BRINP1 (BMP/retinoic acid-inducible neural-specific protein 1), Homo sapiens [O60477]

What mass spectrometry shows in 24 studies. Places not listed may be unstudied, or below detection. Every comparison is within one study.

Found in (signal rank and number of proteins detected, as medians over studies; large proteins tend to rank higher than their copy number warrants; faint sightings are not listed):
* CA1 region of hippocampus | no. 1600 of 5300 (1 study)
* perirhinal cortex | no. 2200 of 4900 (1 study)
* entorhinal cortex | no. 2300 of 4800 (1 study)
* hippocampus | no. 2300 of 5000 (2 studies, 1600 to 3100)
* hippocampal graft (Homo sapiens with Mus musculus) | no. 3000 of 7600 (1 study)
* iPSC-derived cortical neurons | no. 2400 of 4600 (1 study)
* temporal cortex | no. 2600 of 4800 (2 studies, 2300 to 2800)
* cerebral cortex | no. 3000 of 6100 (2 studies, 2900 to 3000)
* white matter | no. 3200 of 6900 (1 study)
* prefrontal cortex | no. 3700 of 8500 (1 study)
* brain | no. 2700 of 3800 (1 study)
* substantia nigra | no. 3300 of 5000 (2 studies, 3100 to 3500)
* iPSC-derived dopaminergic neurons | no. 5700 of 8800 (1 study)

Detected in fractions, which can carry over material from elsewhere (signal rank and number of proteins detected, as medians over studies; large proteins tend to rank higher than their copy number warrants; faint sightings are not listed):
* angular gyrus, sarkosyl-insoluble fraction | no. 1700 of 7500 (1 study)

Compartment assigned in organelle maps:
* plasma membrane (UniProt gives cytoplasm) | iNeurons

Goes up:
* Ngn2-induced neurons (18 days) vs hiPSCs, in human hiPSC-derived Ngn2-induced neurons vs human hiPSCs: 25x (n=2)
* day 14 of neuronal induction vs undifferentiated iPSCs, in human iPSC-derived cells carrying doxycycline-inducible NGN2, cultured feeder-free: 2.1x (n=3)
* iPSC 201B7 vs parental dermal fibroblasts, in human induced pluripotent stem cells 201B7 vs human dermal fibroblasts HDF1388 in culture: quantified only in iPSC (n=3)
* day 60 vs day 40, in intact dorsal forebrain-enriched telencephalic organoids grown from human H9 embryonic stem cells: 1.8x (n=3)

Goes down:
* LPS (24 h) vs untreated, in differentiated polarized monolayers of human ARPE-19 cells: 2.3x (n=3)
* day 2 vs day 0 of neuronal differentiation, in H9 human embryonic stem cells differentiating into induced neurons by NGN2 induction: 2.2x (n=2)
* day 4 vs day 0 of neuronal differentiation, in H9 human embryonic stem cells differentiating into induced neurons by NGN2 induction: 2.5x (n=2)
* day 6 vs day 0 of neuronal differentiation, in H9 human embryonic stem cells differentiating into induced neurons by NGN2 induction: 2x (n=2)
* day 8 vs day 0 of neuronal differentiation, in H9 human embryonic stem cells differentiating into induced neurons by NGN2 induction: 1.6x (n=2); this study has 2 more such comparisons
* day 60 vs day 5 of maturation, cTnC D65A mutant, in human iPSC-derived cardiomyocytes: quantified only in D65A day 5 (n=3)
* day 3 of neuronal differentiation vs undifferentiated iPSCs, in human KOLF2.1J iPSCs differentiated into neurons in culture: quantified only in day 0 (n=5)
* day 7 of neuronal differentiation vs undifferentiated iPSCs, in human KOLF2.1J iPSCs differentiated into neurons in culture: 3.2x (n=5)
* day 14 of neuronal differentiation vs undifferentiated iPSCs, in human KOLF2.1J iPSCs differentiated into neurons in culture: 2.2x (n=5)